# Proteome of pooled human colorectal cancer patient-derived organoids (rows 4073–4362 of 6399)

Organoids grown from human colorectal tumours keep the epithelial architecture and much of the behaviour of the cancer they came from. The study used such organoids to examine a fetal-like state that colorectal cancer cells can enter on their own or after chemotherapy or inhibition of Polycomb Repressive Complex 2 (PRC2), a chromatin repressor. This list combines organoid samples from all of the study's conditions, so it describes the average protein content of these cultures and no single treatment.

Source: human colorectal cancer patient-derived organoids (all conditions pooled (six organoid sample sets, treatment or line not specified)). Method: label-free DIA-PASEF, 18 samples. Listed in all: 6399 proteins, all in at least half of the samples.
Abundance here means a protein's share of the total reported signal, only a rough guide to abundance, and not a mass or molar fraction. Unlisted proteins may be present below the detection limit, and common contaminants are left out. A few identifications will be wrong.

4073. ERAL1, GTPase Era, mitochondrial | 32 ppm
4074. SIN3B, Paired amphipathic helix protein Sin3b | 32 ppm
4075. GPX3, Glutathione peroxidase 3 | 32 ppm
4076. MELK, Maternal embryonic leucine zipper kinase | 32 ppm
4077. IRAK1, Interleukin-1 receptor-associated kinase 1 | 32 ppm
4078. TOP1MT, DNA topoisomerase I, mitochondrial | 32 ppm
4079. MORC3, MORC family CW-type zinc finger protein 3 | 32 ppm
4080. RTF1, RNA polymerase-associated protein RTF1 homolog | 32 ppm
4081. GPR89A/GPR89B, Golgi pH regulator A | 32 ppm
4082. LCK, Tyrosine-protein kinase Lck | 32 ppm
4083. SPNS1, Protein spinster homolog 1 | 32 ppm
4084. NOP53, Ribosome biogenesis protein NOP53 | 32 ppm
4085. FBXO30, F-box only protein 30 | 32 ppm
4086. PPM1H, Protein phosphatase 1H | 32 ppm
4087. POP4, Ribonuclease P protein subunit p29 | 32 ppm
4088. LGALS8, Galectin-8 | 32 ppm
4089. NKRF, NF-kappa-B-repressing factor | 32 ppm
4090. DHRSX, Polyprenol dehydrogenase | 32 ppm
4091. ATXN3, Ataxin-3 | 32 ppm
4092. EIF4EBP2, Eukaryotic translation initiation factor 4E-binding protein 2 | 32 ppm
4093. NAGA, Alpha-N-acetylgalactosaminidase | 31 ppm
4094. ANKZF1, tRNA endonuclease ANKZF1 | 31 ppm
4095. UTP23, rRNA-processing protein UTP23 homolog | 31 ppm
4096. DPH2, 2-(3-amino-3-carboxypropyl)histidine synthase subunit 2 | 31 ppm
4097. NF2, Merlin | 31 ppm
4098. TSC22D2, TSC22 domain family protein 2 | 31 ppm
4099. PRTFDC1, Phosphoribosyltransferase domain-containing protein 1 | 31 ppm
4100. GABARAPL2, Gamma-aminobutyric acid receptor-associated protein-like 2 | 31 ppm
4101. RXRB, Retinoic acid receptor RXR-beta | 31 ppm
4102. TFIP11, Tuftelin-interacting protein 11 | 31 ppm
4103. AGAP3, Arf-GAP with GTPase, ANK repeat and PH domain-containing protein 3 | 31 ppm
4104. PRSS23, Serine protease 23 | 31 ppm
4105. SLC12A9, Solute carrier family 12 member 9 | 31 ppm
4106. HELZ, Probable helicase with zinc finger domain | 31 ppm
4107. FAM118B, Protein FAM118B | 31 ppm
4108. AMZ2, Archaemetzincin-2 | 31 ppm
4109. LSM14B, Protein LSM14 homolog B | 31 ppm
4110. LIMD1, LIM domain-containing protein 1 | 31 ppm
4111. ARK2N, Protein ARK2N | 31 ppm
4112. ZNF787, Zinc finger protein 787 | 31 ppm
4113. GHDC, GH3 domain-containing protein | 31 ppm
4114. DPH5, Diphthine methyl ester synthase | 31 ppm
4115. TIMM23, Mitochondrial import inner membrane translocase subunit Tim23 | 31 ppm
4116. TBC1D24, TBC1 domain family member 24 | 31 ppm
4117. DCK, Deoxycytidine kinase | 31 ppm
4118. DHRS3, Short-chain dehydrogenase/reductase 3 | 31 ppm
4119. RBBP6, E3 ubiquitin-protein ligase RBBP6 | 31 ppm
4120. UNC13D, Protein unc-13 homolog D | 31 ppm
4121. NUP42, Nucleoporin NUP42 | 31 ppm
4122. ATP2C1, Calcium-transporting ATPase type 2C member 1 | 31 ppm
4123. ABCB7, Iron-sulfur clusters transporter ABCB7, mitochondrial | 31 ppm
4124. POLB, DNA polymerase beta | 31 ppm
4125. CHMP7, Charged multivesicular body protein 7 | 31 ppm
4126. BUD23, 18S rRNA (guanine-N(7))-methyltransferase | 31 ppm
4127. FOXP4, Forkhead box protein P4 | 31 ppm
4128. SLC27A1, Long-chain fatty acid transport protein 1 | 31 ppm
4129. BSPRY, B box and SPRY domain-containing protein | 31 ppm
4130. AGPAT2, 1-acyl-sn-glycerol-3-phosphate acyltransferase beta | 31 ppm
4131. VRK3, Serine/threonine-protein kinase VRK3 | 31 ppm
4132. CHTF18, Chromosome transmission fidelity protein 18 homolog | 31 ppm
4133. PARS2, Probable proline--tRNA ligase, mitochondrial | 31 ppm
4134. RCC1L, RCC1-like G exchanging factor-like protein | 31 ppm
4135. PIGO, GPI ethanolamine phosphate transferase 3, catalytic subunit | 31 ppm
4136. CKM, Creatine kinase M-type | 31 ppm
4137. C9orf78, Splicing factor C9orf78 | 31 ppm
4138. UBAC2, Ubiquitin-associated domain-containing protein 2 | 31 ppm
4139. MTM1, Myotubularin | 31 ppm
4140. PPP1R12C, Protein phosphatase 1 regulatory subunit 12C | 31 ppm
4141. EFNB2, Ephrin-B2 | 31 ppm
4142. SEC24D, Protein transport protein Sec24D | 31 ppm
4143. ZKSCAN1, Zinc finger protein with KRAB and SCAN domains 1 | 31 ppm
4144. EVI5, Ecotropic viral integration site 5 protein homolog | 31 ppm
4145. TEP1, Telomerase protein component 1 | 31 ppm
4146. OTULIN, Ubiquitin thioesterase otulin | 31 ppm
4147. NCOR2, Nuclear receptor corepressor 2 | 31 ppm
4148. ACOT8, Acyl-coenzyme A thioesterase 8 | 31 ppm
4149. DHRS11, Dehydrogenase/reductase SDR family member 11 | 31 ppm
4150. TMEM41B, Transmembrane protein 41B | 31 ppm
4151. DDHD2, Triacylglycerol hydrolase DDHD2 | 31 ppm
4152. ZNF428, Zinc finger protein 428 | 31 ppm
4153. METTL13, eEF1A lysine and N-terminal methyltransferase | 31 ppm
4154. STK32C, Serine/threonine-protein kinase 32C | 31 ppm
4155. ATP11C, Phospholipid-transporting ATPase IG | 31 ppm
4156. VAMP2, Vesicle-associated membrane protein 2 | 31 ppm
4157. VPS41, Vacuolar protein sorting-associated protein 41 homolog | 31 ppm
4158. INTS14, Integrator complex subunit 14 | 31 ppm
4159. CDK12, Cyclin-dependent kinase 12 | 31 ppm
4160. TAF6, Transcription initiation factor TFIID subunit 6 | 31 ppm
4161. PON1, Serum paraoxonase/arylesterase 1 | 31 ppm
4162. DHRS7B, Dehydrogenase/reductase SDR family member 7B | 31 ppm
4163. B4GALT1, Beta-1,4-galactosyltransferase 1 | 31 ppm
4164. GPAT4, Glycerol-3-phosphate acyltransferase 4 | 31 ppm
4165. LRRC42, Leucine-rich repeat-containing protein 42 | 31 ppm
4166. LMAN2L, VIP36-like protein | 31 ppm
4167. GGA3, ADP-ribosylation factor-binding protein GGA3 | 31 ppm
4168. WIPI2, WD repeat domain phosphoinositide-interacting protein 2 | 31 ppm
4169. SYNRG, Synergin gamma | 31 ppm
4170. TMEM30A, Cell cycle control protein 50A | 31 ppm
4171. TBC1D2, TBC1 domain family member 2A | 31 ppm
4172. GTF2E1, General transcription factor IIE subunit 1 | 31 ppm
4173. GBP2, Guanylate-binding protein 2 | 31 ppm
4174. FAM107B, Protein FAM107B | 31 ppm
4175. TDP2, Tyrosyl-DNA phosphodiesterase 2 | 31 ppm
4176. SH3BP4, SH3 domain-binding protein 4 | 31 ppm
4177. ACTR5, Actin-related protein 5 | 31 ppm
4178. CHD1, Chromodomain-helicase-DNA-binding protein 1 | 31 ppm
4179. SPAG7, Sperm-associated antigen 7 | 31 ppm
4180. TBC1D9B, TBC1 domain family member 9B | 31 ppm
4181. GOLGA7, Golgin subfamily A member 7 | 31 ppm
4182. ETFDH, Electron transfer flavoprotein-ubiquinone oxidoreductase, mitochondrial | 30 ppm
4183. DSN1, Kinetochore-associated protein DSN1 homolog | 30 ppm
4184. HBS1L, HBS1-like protein | 30 ppm
4185. CARD19, Caspase recruitment domain-containing protein 19 | 30 ppm
4186. RPAP1, RNA polymerase II-associated protein 1 | 30 ppm
4187. SLC38A1, Sodium-coupled neutral amino acid symporter 1 | 30 ppm
4188. SLC9A6, Sodium/hydrogen exchanger 6 | 30 ppm
4189. POLR2J/POLR2J3, DNA-directed RNA polymerase II subunit RPB11-a | 30 ppm
4190. GNPTG, N-acetylglucosamine-1-phosphotransferase subunit gamma | 30 ppm
4191. MON2, Protein MON2 homolog | 30 ppm
4192. FUT11, GDP-fucose protein O-fucosyltransferase 4 | 30 ppm
4193. TTC39B, Tetratricopeptide repeat protein 39B | 30 ppm
4194. ST3GAL4, CMP-N-acetylneuraminate-beta-galactosamide-alpha-2,3-sialyltransferase 4 | 30 ppm
4195. MTMR14, Phosphatidylinositol-3,5-bisphosphate 3-phosphatase MTMR14 | 30 ppm
4196. ROGDI, Protein rogdi homolog | 30 ppm
4197. WRAP53, Telomerase Cajal body protein 1 | 30 ppm
4198. ELP6, Elongator complex protein 6 | 30 ppm
4199. ABT1, Activator of basal transcription 1 | 30 ppm
4200. TUT7, Terminal uridylyltransferase 7 | 30 ppm
4201. TAF6L, TAF6-like RNA polymerase II p300/CBP-associated factor-associated factor 65 kDa subunit 6L | 30 ppm
4202. RWDD1, RWD domain-containing protein 1 | 30 ppm
4203. FHIP2A, FHF complex subunit HOOK interacting protein 2A | 30 ppm
4204. ZCCHC8, Zinc finger CCHC domain-containing protein 8 | 30 ppm
4205. TK1, Thymidine kinase, cytosolic | 30 ppm
4206. KIAA1191, Putative monooxygenase p33MONOX | 30 ppm
4207. LSM7, U6 snRNA-associated Sm-like protein LSm7 | 30 ppm
4208. CYP4F11, Cytochrome P450 4F11 | 30 ppm
4209. MGMT, Methylated-DNA--protein-cysteine methyltransferase | 30 ppm
4210. ABHD6, Monoacylglycerol lipase ABHD6 | 30 ppm
4211. PHKB, Phosphorylase b kinase regulatory subunit beta | 30 ppm
4212. RAD9A, Cell cycle checkpoint control protein RAD9A | 30 ppm
4213. MAP3K4, Mitogen-activated protein kinase kinase kinase 4 | 30 ppm
4214. RABL2B/RABL2A, Rab-like protein 2B | 30 ppm
4215. LPIN3, Phosphatidate phosphatase LPIN3 | 30 ppm
4216. NARS2, Asparaginyl-tRNA synthetase | 30 ppm
4217. TANC1, Protein TANC1 | 30 ppm
4218. EGFR, Epidermal growth factor receptor | 30 ppm
4219. EXOSC3, Exosome complex component RRP40 | 30 ppm
4220. TRMT2A, tRNA (uracil-5-)-methyltransferase homolog A | 30 ppm
4221. ARPIN, Arpin | 30 ppm
4222. IGSF8, Immunoglobulin superfamily member 8 | 30 ppm
4223. PIK3C3, Phosphatidylinositol 3-kinase catalytic subunit type 3 | 30 ppm
4224. DFFB, DNA fragmentation factor subunit beta | 30 ppm
4225. ANKHD1, Ankyrin repeat and KH domain-containing protein 1 | 30 ppm
4226. UBE2H, Ubiquitin-conjugating enzyme E2 H | 30 ppm
4227. PRKD2, Serine/threonine-protein kinase D2 | 30 ppm
4228. WASF2, Actin-binding protein WASF2 | 30 ppm
4229. CADPS, Calcium-dependent secretion activator 1 | 30 ppm
4230. DENND6A, Protein DENND6A | 30 ppm
4231. KAT2A, Histone acetyltransferase KAT2A | 30 ppm
4232. PI4K2A, Phosphatidylinositol 4-kinase type 2-alpha | 30 ppm
4233. SGF29, SAGA-associated factor 29 | 30 ppm
4234. PAXIP1, PAX-interacting protein 1 | 30 ppm
4235. PCSK9, Proprotein convertase subtilisin/kexin type 9 | 30 ppm
4236. BECN1, Beclin-1 | 30 ppm
4237. BRD2, Bromodomain-containing protein 2 | 30 ppm
4238. CEP170B, Centrosomal protein of 170 kDa protein B | 30 ppm
4239. PBK, Lymphokine-activated killer T-cell-originated protein kinase | 30 ppm
4240. NF1, Neurofibromin | 30 ppm
4241. LYRM4, LYR motif-containing protein 4 | 30 ppm
4242. APAF1, Apoptotic protease-activating factor 1 | 30 ppm
4243. SETD7, Histone-lysine N-methyltransferase SETD7 | 30 ppm
4244. PAXX, Protein PAXX | 30 ppm
4245. COG8, Conserved oligomeric Golgi complex subunit 8 | 30 ppm
4246. BTAF1, TATA-binding protein-associated factor 172 | 30 ppm
4247. MYO9B, Unconventional myosin-IXb | 30 ppm
4248. PRR15, Proline-rich protein 15 | 30 ppm
4249. MARF1, Meiosis regulator and mRNA stability factor 1 | 30 ppm
4250. RPRD1A, Regulation of nuclear pre-mRNA domain-containing protein 1A | 30 ppm
4251. KDM3A, Lysine-specific demethylase 3A | 30 ppm
4252. SOAT1, Sterol O-acyltransferase 1 | 30 ppm
4253. NADK2, NAD kinase 2, mitochondrial | 30 ppm
4254. NMNAT3, Nicotinamide/nicotinic acid mononucleotide adenylyltransferase 3 | 30 ppm
4255. YAP1, Transcriptional coactivator YAP1 | 30 ppm
4256. SMAP1, Stromal membrane-associated protein 1 | 30 ppm
4257. BCAP29, B-cell receptor-associated protein 29 | 30 ppm
4258. ASAP1, Arf-GAP with SH3 domain, ANK repeat and PH domain-containing protein 1 | 29 ppm
4259. SCAF4, SR-related and CTD-associated factor 4 | 29 ppm
4260. MARK3, MAP/microtubule affinity-regulating kinase 3 | 29 ppm
4261. USP48, Ubiquitin carboxyl-terminal hydrolase 48 | 29 ppm
4262. TFF3, Trefoil factor 3 | 29 ppm
4263. SF3B4, Splicing factor 3B subunit 4 | 29 ppm
4264. CASP8, Caspase-8 | 29 ppm
4265. ITCH, E3 ubiquitin-protein ligase Itchy homolog | 29 ppm
4266. TOR2A, Torsin-2A | 29 ppm
4267. AKAP9, A-kinase anchor protein 9 | 29 ppm
4268. ACOT13, Acyl-coenzyme A thioesterase 13 | 29 ppm
4269. HOOK3, Protein Hook homolog 3 | 29 ppm
4270. MTCL1, Microtubule cross-linking factor 1 | 29 ppm
4271. WAC, WW domain-containing adapter protein with coiled-coil | 29 ppm
4272. POMK, Protein O-mannose kinase | 29 ppm
4273. PTPRA, Receptor-type tyrosine-protein phosphatase alpha | 29 ppm
4274. PACS1, Phosphofurin acidic cluster sorting protein 1 | 29 ppm
4275. EPHA1, Ephrin type-A receptor 1 | 29 ppm
4276. UTP18, U3 small nucleolar RNA-associated protein 18 homolog | 29 ppm
4277. PPP6R1, Serine/threonine-protein phosphatase 6 regulatory subunit 1 | 29 ppm
4278. TEX2, Testis-expressed protein 2 | 29 ppm
4279. CHCHD5, Coiled-coil-helix-coiled-coil-helix domain-containing protein 5 | 29 ppm
4280. TRIOBP, TRIO and F-actin-binding protein | 29 ppm
4281. ENDOG, Endonuclease G, mitochondrial | 29 ppm
4282. INTS2, Integrator complex subunit 2 | 29 ppm
4283. WDR44, WD repeat-containing protein 44 | 29 ppm
4284. NMNAT1, Nicotinamide/nicotinic acid mononucleotide adenylyltransferase 1 | 29 ppm
4285. SPG21, Maspardin | 29 ppm
4286. LTN1, E3 ubiquitin-protein ligase listerin | 29 ppm
4287. SMYD3, Histone-lysine N-methyltransferase SMYD3 | 29 ppm
4288. WDR46, WD repeat-containing protein 46 | 29 ppm
4289. CD109, CD109 antigen | 29 ppm
4290. ATP6V0D1, V-type proton ATPase subunit d 1 | 29 ppm
4291. BOLA3, BolA-like protein 3 | 29 ppm
4292. CAV1, Caveolin-1 | 29 ppm
4293. AKAP17A, A-kinase anchor protein 17A | 29 ppm
4294. DHX8, ATP-dependent RNA helicase DHX8 | 29 ppm
4295. PDLIM7, PDZ and LIM domain protein 7 | 29 ppm
4296. MRPS2, Small ribosomal subunit protein uS2m | 29 ppm
4297. MRPL35, Large ribosomal subunit protein bL35m | 29 ppm
4298. BLOC1S5, Biogenesis of lysosome-related organelles complex 1 subunit 5 | 29 ppm
4299. LMTK2, Serine/threonine-protein kinase LMTK2 | 29 ppm
4300. DPH1, 2-(3-amino-3-carboxypropyl)histidine synthase subunit 1 | 29 ppm
4301. ABAT, 4-aminobutyrate aminotransferase, mitochondrial | 29 ppm
4302. ACTR8, Actin-related protein 8 | 29 ppm
4303. PLEKHA5, Pleckstrin homology domain-containing family A member 5 | 29 ppm
4304. DMD, Dystrophin | 29 ppm
4305. DNTTIP2, Deoxynucleotidyltransferase terminal-interacting protein 2 | 29 ppm
4306. CALCOCO2, Calcium-binding and coiled-coil domain-containing protein 2 | 29 ppm
4307. KIF21A, Kinesin-like protein KIF21A | 29 ppm
4308. NDRG2, Protein NDRG2 | 29 ppm
4309. RLF, Zinc finger protein Rlf | 29 ppm
4310. SLC35E1, Solute carrier family 35 member E1 | 29 ppm
4311. TCEAL4, Transcription elongation factor A protein-like 4 | 29 ppm
4312. GET4, Golgi to ER traffic protein 4 homolog | 29 ppm
4313. TBC1D2B, TBC1 domain family member 2B | 29 ppm
4314. ZC3H13, Zinc finger CCCH domain-containing protein 13 | 29 ppm
4315. PHF3, PHD finger protein 3 | 29 ppm
4316. CHURC1, Protein Churchill | 29 ppm
4317. GCAT, 2-amino-3-ketobutyrate coenzyme A ligase, mitochondrial | 29 ppm
4318. POU2F3, POU domain, class 2, transcription factor 3 | 29 ppm
4319. DTX3L, E3 ubiquitin-protein ligase DTX3L | 29 ppm
4320. NFYA, Nuclear transcription factor Y subunit alpha | 29 ppm
4321. MTERF3, Transcription termination factor 3, mitochondrial | 29 ppm
4322. EXOSC9, Exosome complex component RRP45 | 29 ppm
4323. KDELR1, ER lumen protein-retaining receptor 1 | 29 ppm
4324. RIDA, 2-iminobutanoate/2-iminopropanoate deaminase | 29 ppm
4325. AP1S3, AP-1 complex subunit sigma-3 | 29 ppm
4326. ZNF280C, Zinc finger protein 280C | 29 ppm
4327. H1-0, Histone H1.0 | 29 ppm
4328. GNL3L, Guanine nucleotide-binding protein-like 3-like protein | 29 ppm
4329. MTIF2, Translation initiation factor IF-2, mitochondrial | 29 ppm
4330. MPZL2, Myelin protein zero-like protein 2 | 29 ppm
4331. PVR, Poliovirus receptor | 29 ppm
4332. COA7, Cytochrome c oxidase assembly factor 7 | 29 ppm
4333. AZGP1, Zinc-alpha-2-glycoprotein | 29 ppm
4334. MACO1, Macoilin | 29 ppm
4335. RPP25L, Ribonuclease P protein subunit p25-like protein | 29 ppm
4336. SMC5, Structural maintenance of chromosomes protein 5 | 28 ppm
4337. THAP12, 52 kDa repressor of the inhibitor of the protein kinase | 28 ppm
4338. TOM1L1, TOM1-like protein 1 | 28 ppm
4339. PARP10, Protein mono-ADP-ribosyltransferase PARP10 | 28 ppm
4340. MLST8, Target of rapamycin complex subunit LST8 | 28 ppm
4341. SNRNP27, U4/U6.U5 small nuclear ribonucleoprotein 27 kDa protein | 28 ppm
4342. COMMD2, COMM domain-containing protein 2 | 28 ppm
4343. PCGF5, Polycomb group RING finger protein 5 | 28 ppm
4344. DGLUCY, D-glutamate cyclase, mitochondrial | 28 ppm
4345. ARFGAP3, ADP-ribosylation factor GTPase-activating protein 3 | 28 ppm
4346. IMPACT, Protein IMPACT | 28 ppm
4347. VPS26C, Vacuolar protein sorting-associated protein 26C | 28 ppm
4348. METAP1D, Methionine aminopeptidase 1D, mitochondrial | 28 ppm
4349. METTL16, RNA N(6)-adenosine-methyltransferase METTL16 | 28 ppm
4350. COBL, Protein cordon-bleu | 28 ppm
4351. MOCS3, Adenylyltransferase and sulfurtransferase MOCS3 | 28 ppm
4352. WDR74, WD repeat-containing protein 74 | 28 ppm
4353. MTO1, 5-taurinomethyluridine-[tRNA] synthase subunit MTO1, mitochondrial | 28 ppm
4354. LZIC, Protein LZIC | 28 ppm
4355. RSBN1, Lysine-specific demethylase 9 | 28 ppm
4356. RDH10, Retinol dehydrogenase 10 | 28 ppm
4357. AKAP1, A-kinase anchor protein 1, mitochondrial | 28 ppm
4358. UBE4B, Ubiquitin conjugation factor E4 B | 28 ppm
4359. YEATS4, YEATS domain-containing protein 4 | 28 ppm
4360. INTS7, Integrator complex subunit 7 | 28 ppm
4361. TRIM4, E3 ubiquitin-protein ligase TRIM4 | 28 ppm
4362. GALNT12, Polypeptide N-acetylgalactosaminyltransferase 12 | 28 ppm